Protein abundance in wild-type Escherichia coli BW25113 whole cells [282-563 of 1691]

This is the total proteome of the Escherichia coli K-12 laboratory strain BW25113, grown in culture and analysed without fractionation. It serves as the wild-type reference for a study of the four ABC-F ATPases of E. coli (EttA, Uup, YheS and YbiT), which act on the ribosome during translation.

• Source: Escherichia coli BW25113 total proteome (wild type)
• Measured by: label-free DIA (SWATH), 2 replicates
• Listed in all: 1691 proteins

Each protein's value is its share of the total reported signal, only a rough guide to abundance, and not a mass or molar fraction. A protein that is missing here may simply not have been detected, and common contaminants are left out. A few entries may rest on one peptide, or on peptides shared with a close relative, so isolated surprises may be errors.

| Gene name | Accession | Protein | Abundance (ppm) |
| --- | --- | --- | --- |
| aceB | P08997 | Malate synthase A | 520 |
| gcvP | P33195 | Glycine dehydrogenase (decarboxylating) | 510 |
| ftsH | P0AAI3 | ATP-dependent zinc metalloprotease FtsH | 510 |
| yajQ | P0A8E7 | Nucleotide-binding protein YajQ | 510 |
| ptsI | P08839 | Phosphoenolpyruvate-protein phosphotransferase | 510 |
| srlD | P05707 | Sorbitol-6-phosphate 2-dehydrogenase | 510 |
| clpP | P0A6G7 | ATP-dependent Clp protease proteolytic subunit | 500 |
| ydfG | P39831 | NADP-dependent 3-hydroxy acid dehydrogenase YdfG | 500 |
| tolC | P02930 | Outer membrane protein TolC | 500 |
| bamA | P0A940 | Outer membrane protein assembly factor BamA | 490 |
| talA/talB | P0A867 | Transaldolase A | 490 |
| ahpF | P35340 | Alkyl hydroperoxide reductase subunit F | 490 |
| dacA | P0AEB2 | D-alanyl-D-alanine carboxypeptidase DacA | 490 |
| metQ | P28635 | D-methionine-binding lipoprotein MetQ | 480 |
| gcvT | P27248 | Aminomethyltransferase | 480 |
| lipA | P60716 | Lipoyl synthase | 480 |
| lysU | P0A8N5 | Lysine--tRNA ligase, heat inducible | 480 |
| deoB | P0A6K6 | Phosphopentomutase | 480 |
| osmY | P0AFH8 | Osmotically-inducible protein Y | 480 |
| hisS | P60906 | Histidine--tRNA ligase | 480 |
| sthA | P27306 | Soluble pyridine nucleotide transhydrogenase | 470 |
| dadA | P0A6J5 | D-amino acid dehydrogenase | 470 |
| lamB | P02943 | Maltoporin | 470 |
| hpt | P0A9M2 | Hypoxanthine phosphoribosyltransferase | 470 |
| argS | P11875 | Arginine--tRNA ligase | 470 |
| pepN | P04825 | Aminopeptidase N | 470 |
| fur | P0A9A9 | Ferric uptake regulation protein | 470 |
| rpoD | P00579 | RNA polymerase sigma factor RpoD | 470 |
| gatC | P69831 | PTS system galactitol-specific EIIC component | 470 |
| glmM | P31120 | Phosphoglucosamine mutase | 460 |
| mdoG | P33136 | Glucans biosynthesis protein G | 460 |
| grxC | P0AC62 | Glutaredoxin 3 | 460 |
| dps | P0ABT2 | DNA protection during starvation protein | 460 |
| rfbD | P37760 | dTDP-4-dehydrorhamnose reductase | 460 |
| clpB | P63284 | Chaperone protein ClpB | 450 |
| luxS | P45578 | S-ribosylhomocysteine lyase | 450 |
| secY | P0AGA2 | Protein translocase subunit SecY | 450 |
| galF | P0AAB6 | UTP--glucose-1-phosphate uridylyltransferase | 450 |
| gyrB | P0AES6 | DNA gyrase subunit B | 450 |
| hslO | P0A6Y5 | 33 kDa chaperonin | 440 |
| ssb | P0AGE0 | Single-stranded DNA-binding protein | 440 |
| yfbU | P0A8W8 | UPF0304 protein YfbU | 440 |
| glnS | P00962 | Glutamine--tRNA ligase | 430 |
| lon | P0A9M0 | Lon protease | 430 |
| yeiP | P0A6N8 | Elongation factor P-like protein | 430 |
| wbbI | P37749 | Beta-1,6-galactofuranosyltransferase WbbI | 430 |
| yibN | P0AG27 | Uncharacterized protein YibN | 430 |
| apt | P69503 | Adenine phosphoribosyltransferase | 420 |
| rne | P21513 | Ribonuclease E | 420 |
| nagB | P0A759 | Glucosamine-6-phosphate deaminase | 420 |
| zwf | P0AC53 | Glucose-6-phosphate 1-dehydrogenase | 420 |
| mipA | P0A908 | MltA-interacting protein | 410 |
| mnmA | P25745 | tRNA-specific 2-thiouridylase MnmA | 400 |
| suhB | P0ADG4 | Nus factor SuhB | 400 |
| hldE | P76658 | Bifunctional protein HldE | 400 |
| crl | P24251 | Sigma factor-binding protein Crl | 400 |
| lpp | P69776 | Major outer membrane lipoprotein Lpp | 400 |
| yajG | P0ADA5 | Uncharacterized lipoprotein YajG | 400 |
| can | P61517 | Carbonic anhydrase 2 | 400 |
| hinT | P0ACE7 | Purine nucleoside phosphoramidase | 400 |
| cspA | P0A9X9 | Cold shock protein CspA | 390 |
| rimM | P0A7X6 | Ribosome maturation factor RimM | 390 |
| malP | P00490 | Maltodextrin phosphorylase | 390 |
| folX | P0AC19 | Dihydroneopterin triphosphate 2'-epimerase | 390 |
| elbB | P0ABU5 | Glyoxalase ElbB | 390 |
| glnB | P0A9Z1 | Nitrogen regulatory protein P-II 1 | 390 |
| wzzB | P76372 | Chain length determinant protein | 390 |
| dcrB | P0AEE1 | Inner membrane lipoprotein DcrB | 380 |
| glmS | P17169 | Glutamine--fructose-6-phosphate aminotransferase [isomerizing] | 380 |
| secG | P0AG99 | Protein-export membrane protein SecG | 380 |
| aroK | P0A6D7 | Shikimate kinase 1 | 380 |
| katG | P13029 | Catalase-peroxidase | 380 |
| rraB | P0AF90 | Regulator of ribonuclease activity B | 380 |
| metG | P00959 | Methionine--tRNA ligase | 370 |
| hslV | P0A7B8 | ATP-dependent protease subunit HslV | 370 |
| sspA | P0ACA3 | Stringent starvation protein A | 370 |
| nrdA | P00452 | Ribonucleoside-diphosphate reductase 1 subunit alpha | 370 |
| prfC | P0A7I4 | Peptide chain release factor RF3 | 370 |
| ppc | P00864 | Phosphoenolpyruvate carboxylase | 370 |
| fbp | P0A993 | Fructose-1,6-bisphosphatase class 1 | 370 |
| bamD | P0AC02 | Outer membrane protein assembly factor BamD | 360 |
| sdhD | P0AC44 | Succinate dehydrogenase hydrophobic membrane anchor subunit | 360 |
| nuoI | P0AFD6 | NADH-quinone oxidoreductase subunit I | 360 |
| fabH | P0A6R0 | Beta-ketoacyl-[acyl-carrier-protein] synthase III | 360 |
| deaD | P0A9P6 | ATP-dependent RNA helicase DeaD | 360 |
| ribE | P61714 | 6,7-dimethyl-8-ribityllumazine synthase | 360 |
| ycaR | P0AAZ7 | UPF0434 protein YcaR | 360 |
| ompR | P0AA16 | DNA-binding dual transcriptional regulator OmpR | 360 |
| speA | P21170 | Biosynthetic arginine decarboxylase | 360 |
| pyrC | P05020 | Dihydroorotase | 350 |
| hflC | P0ABC3 | Modulator of FtsH protease HflC | 350 |
| pgm | P36938 | Phosphoglucomutase | 350 |
| maeA | P26616 | NAD-dependent malic enzyme | 350 |
| mtnN | P0AF12 | 5'-methylthioadenosine/S-adenosylhomocysteine nucleosidase | 350 |
| frmA | P25437 | S-(hydroxymethyl)glutathione dehydrogenase | 340 |
| seqA | P0AFY8 | Negative modulator of initiation of replication | 340 |
| gnsA/gnsB | P0AC92 | Protein GnsA | 340 |
| yicC | P23839 | Endoribonuclease YicC | 340 |
| pspE | P23857 | Thiosulfate sulfurtransferase PspE | 340 |
| mrp | P0AF08 | Iron-sulfur cluster carrier protein | 340 |
| rnb | P30850 | Exoribonuclease 2 | 330 |
| rapA | P60240 | RNA polymerase-associated protein RapA | 330 |
| nanE | P0A761 | Putative N-acetylmannosamine-6-phosphate 2-epimerase | 330 |
| yggE | P0ADS6 | Uncharacterized protein YggE | 330 |
| dnaJ | P08622 | Chaperone protein DnaJ | 330 |
| rhlB | P0A8J8 | ATP-dependent RNA helicase RhlB | 330 |
| srlB | P05706 | PTS system glucitol/sorbitol-specific EIIA component | 330 |
| glf | P37747 | UDP-galactopyranose mutase | 330 |
| prlC | P27298 | Oligopeptidase A | 330 |
| glnH | P0AEQ3 | Glutamine-binding periplasmic protein | 330 |
| selD | P16456 | Selenide, water dikinase | 320 |
| nuoA | P0AFC3 | NADH-quinone oxidoreductase subunit A | 320 |
| trmJ | P0AE01 | tRNA (cytidine/uridine-2'-O-)-methyltransferase TrmJ | 320 |
| pyrB | P0A786 | Aspartate carbamoyltransferase catalytic subunit | 320 |
| lepA | P60785 | Elongation factor 4 | 320 |
| tyrS | P0AGJ9 | Tyrosine--tRNA ligase | 310 |
| yfcL | P64540 | Uncharacterized protein YfcL | 310 |
| yedF | P0AA31 | Putative sulfur carrier protein YedF | 310 |
| artI | P30859 | Putative ABC transporter arginine-binding protein 2 | 310 |
| pepB | P37095 | Peptidase B | 310 |
| rbfA | P0A7G2 | 30S ribosome-binding factor | 300 |
| damX | P11557 | Cell division protein DamX | 300 |
| rraA | P0A8R0 | Regulator of ribonuclease activity A | 300 |
| panB | P31057 | 3-methyl-2-oxobutanoate hydroxymethyltransferase | 300 |
| speB | P60651 | Agmatinase | 300 |
| bamB | P77774 | Outer membrane protein assembly factor BamB | 290 |
| yqjD | P64581 | Uncharacterized protein YqjD | 290 |
| nfuA | P63020 | Fe/S biogenesis protein NfuA | 290 |
| cysS | P21888 | Cysteine--tRNA ligase | 290 |
| ygfZ | P0ADE8 | tRNA-modifying protein YgfZ | 290 |
| kdsB | P04951 | 3-deoxy-manno-octulosonate cytidylyltransferase | 290 |
| bamC | P0A903 | Outer membrane protein assembly factor BamC | 280 |
| malK | P68187 | Maltose/maltodextrin import ATP-binding protein MalK | 280 |
| hflK | P0ABC7 | Modulator of FtsH protease HflK | 280 |
| ffh | P0AGD7 | Signal recognition particle protein | 280 |
| potD | P0AFK9 | Spermidine/putrescine-binding periplasmic protein | 280 |
| narL | P0AF28 | Nitrate/nitrite response regulator protein NarL | 280 |
| proV | P14175 | Glycine betaine/proline betaine transport system ATP-binding protein ProV | 280 |
| xthA | P09030 | Exodeoxyribonuclease III | 280 |
| ilvB | P08142 | Acetolactate synthase isozyme 1 large subunit | 280 |
| ybaB | P0A8B5 | Nucleoid-associated protein YbaB | 280 |
| ptsG | P69786 | PTS system glucose-specific EIICB component | 280 |
| map | P0AE18 | Methionine aminopeptidase | 270 |
| proQ | P45577 | RNA chaperone ProQ | 270 |
| trmB | P0A8I5 | tRNA (guanine-N(7)-)-methyltransferase | 270 |
| folC | P08192 | Dihydrofolate synthase/folylpolyglutamate synthase | 270 |
| tdh | P07913 | L-threonine 3-dehydrogenase | 270 |
| fdoG | P32176 | Formate dehydrogenase-O major subunit | 270 |
| flu | P39180 | Antigen 43 | 270 |
| tmaR | P0A8M6 | Pole-localizer protein TmaR | 270 |
| topA | P06612 | DNA topoisomerase 1 | 270 |
| ddlA | P0A6J8 | D-alanine--D-alanine ligase A | 270 |
| purC | P0A7D7 | Phosphoribosylaminoimidazole-succinocarboxamide synthase | 270 |
| ybeD | P0A8J4 | UPF0250 protein YbeD | 270 |
| yejL | P0AD24 | UPF0352 protein YejL | 260 |
| ibpA | P0C054 | Small heat shock protein IbpA | 260 |
| nfsB | P38489 | Oxygen-insensitive NAD(P)H nitroreductase | 260 |
| secA | P10408 | Protein translocase subunit SecA | 260 |
| ybeZ | P0A9K3 | PhoH-like protein | 260 |
| fdoH | P0AAJ5 | Formate dehydrogenase-O iron-sulfur subunit | 260 |
| sdaA/sdaB | P16095 | L-serine dehydratase 1 | 260 |
| surA | P0ABZ6 | Chaperone SurA | 250 |
| zapG | P0ADW3 | Z-ring associated protein G | 250 |
| ppiD | P0ADY1 | Periplasmic chaperone PpiD | 250 |
| ndh | P00393 | Type II NADH:quinone oxidoreductase | 250 |
| pepQ | P21165 | Xaa-Pro dipeptidase | 250 |
| nfsA | P17117 | Oxygen-insensitive NADPH nitroreductase | 250 |
| ilvC | P05793 | Ketol-acid reductoisomerase (NADP(+)) | 240 |
| der | P0A6P5 | GTPase Der | 240 |
| murF | P11880 | UDP-N-acetylmuramoyl-tripeptide--D-alanyl-D-alanine ligase | 240 |
| uxuA | P24215 | Mannonate dehydratase | 240 |
| purU | P37051 | Formyltetrahydrofolate deformylase | 240 |
| fre | P0AEN1 | NAD(P)H-flavin reductase | 240 |
| fecA | P13036 | Fe(3+) dicitrate transport protein FecA | 240 |
| rluB | P37765 | Ribosomal large subunit pseudouridine synthase B | 240 |
| nadE | P18843 | NH(3)-dependent NAD(+) synthetase | 240 |
| purH | P15639 | Bifunctional purine biosynthesis protein PurH | 240 |
| rdgB | P52061 | dITP/XTP pyrophosphatase | 240 |
| iscA | P0AAC8 | Iron-binding protein IscA | 240 |
| rodZ | P27434 | Cytoskeleton protein RodZ | 240 |
| queA | P0A7F9 | S-adenosylmethionine:tRNA ribosyltransferase-isomerase | 240 |
| yeaD | P39173 | Putative glucose-6-phosphate 1-epimerase | 240 |
| obgE | P42641 | GTPase ObgE/CgtA | 240 |
| ucpA | P37440 | Oxidoreductase UcpA | 230 |
| yncE | P76116 | Uncharacterized protein YncE | 230 |
| dsbC | P0AEG6 | Thiol:disulfide interchange protein DsbC | 230 |
| frdB | P0AC47 | Fumarate reductase iron-sulfur subunit | 230 |
| rdgC | P36767 | Recombination-associated protein RdgC | 230 |
| degP | P0C0V0 | Periplasmic serine endoprotease DegP | 230 |
| raiA | P0AD49 | Ribosome-associated inhibitor A | 230 |
| mpl | P37773 | UDP-N-acetylmuramate--L-alanyl-gamma-D-glutamyl-meso-2,6-diaminoheptandioate ligase | 230 |
| yhgF | P46837 | Protein YhgF | 230 |
| glmU | P0ACC7 | Bifunctional protein GlmU | 230 |
| fdx | P0A9R4 | 2Fe-2S ferredoxin | 230 |
| nupC | P0AFF2 | Nucleoside permease NupC | 230 |
| yihI | P0A8H6 | Der GTPase-activating protein YihI | 220 |
| btuB | P06129 | Vitamin B12 transporter BtuB | 220 |
| nuoE | P0AFD1 | NADH-quinone oxidoreductase subunit E | 220 |
| gnsB | P77695 | Protein GnsB | 220 |
| ispG | P62620 | 4-hydroxy-3-methylbut-2-en-1-yl diphosphate synthase (flavodoxin) | 220 |
| tsaB | P76256 | tRNA threonylcarbamoyladenosine biosynthesis protein TsaB | 220 |
| trpS | P00954 | Tryptophan--tRNA ligase | 220 |
| mlaA | P76506 | Intermembrane phospholipid transport system lipoprotein MlaA | 220 |
| pepA | P68767 | Cytosol aminopeptidase | 220 |
| mprA | P0ACR9 | Transcriptional repressor MprA | 220 |
| yciN | P0AB61 | Protein YciN | 220 |
| ybcJ | P0AAS7 | Putative RNA-binding protein YbcJ | 220 |
| lptD | P31554 | LPS-assembly protein LptD | 220 |
| yidC | P25714 | Membrane protein insertase YidC | 220 |
| glpT | P08194 | Glycerol-3-phosphate transporter | 210 |
| fumC | P05042 | Fumarate hydratase class II | 210 |
| ybiS | P0AAX8 | Probable L,D-transpeptidase YbiS | 210 |
| rihA | P41409 | Pyrimidine-specific ribonucleoside hydrolase RihA | 210 |
| ghrB | P37666 | Glyoxylate/hydroxypyruvate reductase B | 210 |
| tolB | P0A855 | Tol-Pal system protein TolB | 210 |
| galE | P09147 | UDP-glucose 4-epimerase | 210 |
| fruA | P20966 | PTS system fructose-specific EIIB'BC component | 210 |
| rimO | P0AEI4 | Ribosomal protein uS12 methylthiotransferase RimO | 210 |
| nrdB | P69924 | Ribonucleoside-diphosphate reductase 1 subunit beta | 210 |
| mlaD | P64604 | Intermembrane phospholipid transport system binding protein MlaD | 210 |
| ribC | P0AFU8 | Riboflavin synthase | 210 |
| guaC | P60560 | GMP reductase | 210 |
| yfeX | P76536 | Dye-decolorizing peroxidase YfeX | 210 |
| ribB | P0A7J0 | 3,4-dihydroxy-2-butanone 4-phosphate synthase | 200 |
| galK | P0A6T3 | Galactokinase | 200 |
| yqhD | Q46856 | NADPH-dependent aldehyde reductase YqhD | 200 |
| def | P0A6K3 | Peptide deformylase | 200 |
| secD | P0AG90 | Protein translocase subunit SecD | 200 |
| gmk | P60546 | Guanylate kinase | 200 |
| folD | P24186 | Bifunctional protein FolD | 200 |
| cmk | P0A6I0 | Cytidylate kinase | 200 |
| ihfB | P0A6Y1 | Integration host factor subunit beta | 200 |
| rnc | P0A7Y0 | Ribonuclease 3 | 200 |
| ycaO | P75838 | Ribosomal protein S12 methylthiotransferase accessory factor YcaO | 200 |
| acrB | P31224 | Multidrug efflux pump subunit AcrB | 190 |
| lrp | P0ACJ0 | Leucine-responsive regulatory protein | 190 |
| pyrI | P0A7F3 | Aspartate carbamoyltransferase regulatory chain | 190 |
| cspD | P0A968 | Cold shock-like protein CspD | 190 |
| pntA | P07001 | NAD(P) transhydrogenase subunit alpha | 190 |
| ydeN | P77318 | Uncharacterized sulfatase YdeN | 190 |
| ppnP | P0C037 | Pyrimidine/purine nucleoside phosphorylase | 190 |
| murG | P17443 | UDP-N-acetylglucosamine--N-acetylmuramyl-(pentapeptide) pyrophosphoryl-undecaprenol N-acetylglucosamine transferase | 190 |
| oppF | P77737 | Oligopeptide transport ATP-binding protein OppF | 180 |
| thiI | P77718 | tRNA sulfurtransferase | 180 |
| yfcE | P67095 | Phosphodiesterase YfcE | 180 |
| ubiE | P0A887 | Ubiquinone/menaquinone biosynthesis C-methyltransferase UbiE | 180 |
| nlpD | P0ADA3 | Murein hydrolase activator NlpD | 180 |
| add | P22333 | Adenosine deaminase | 180 |
| yahK | P75691 | Aldehyde reductase YahK | 180 |
| deoC | P0A6L0 | Deoxyribose-phosphate aldolase | 180 |
| msrB | P0A746 | Peptide methionine sulfoxide reductase MsrB | 180 |
| gltI | P37902 | Glutamate/aspartate import solute-binding protein | 180 |
| sseA | P31142 | 3-mercaptopyruvate sulfurtransferase | 180 |
| gloA | P0AC81 | Lactoylglutathione lyase | 170 |
| frsA | P04335 | Esterase FrsA | 170 |
| cpxR | P0AE88 | Transcriptional regulatory protein CpxR | 170 |
| mlaC | P0ADV7 | Intermembrane phospholipid transport system binding protein MlaC | 170 |
| ybhC | P46130 | Putative acyl-CoA thioester hydrolase YbhC | 170 |
| asd | P0A9Q9 | Aspartate-semialdehyde dehydrogenase | 170 |
| pmbA | P0AFK0 | Metalloprotease PmbA | 170 |
| purR | P0ACP7 | HTH-type transcriptional repressor PurR | 170 |
| hscA | P0A6Z1 | Chaperone protein HscA | 170 |
| cpoB | P45955 | Cell division coordinator CpoB | 170 |
| yfgD | P76569 | Uncharacterized protein YfgD | 170 |
| ftnA | P0A998 | Bacterial non-heme ferritin | 170 |
| wrbA | P0A8G6 | NAD(P)H dehydrogenase (quinone) | 170 |
| narG | P09152 | Respiratory nitrate reductase 1 alpha chain | 170 |
| ibaG | P0A9W6 | Acid stress protein IbaG | 160 |
| parC | P0AFI2 | DNA topoisomerase 4 subunit A | 160 |
| moaB | P0AEZ9 | Molybdenum cofactor biosynthesis protein B | 160 |
| srmB | P21507 | ATP-dependent RNA helicase SrmB | 160 |
| gadA/gadB | P69908 | Glutamate decarboxylase alpha | 160 |
| yeeN | P0A8A2 | Probable transcriptional regulatory protein YeeN | 160 |
| nusB | P0A780 | Transcription antitermination protein NusB | 160 |
| dsbA | P0AEG4 | Thiol:disulfide interchange protein DsbA | 160 |
| lpxD | P21645 | UDP-3-O-(3-hydroxymyristoyl)glucosamine N-acyltransferase | 160 |
| manA | P00946 | Mannose-6-phosphate isomerase | 160 |
| minE | P0A734 | Cell division topological specificity factor | 160 |
| yagU | P0AAA1 | Inner membrane protein YagU | 160 |
| pepP | P15034 | Xaa-Pro aminopeptidase | 160 |
| iscR | P0AGK8 | HTH-type transcriptional regulator IscR | 160 |
| ibpB | P0C058 | Small heat shock protein IbpB | 160 |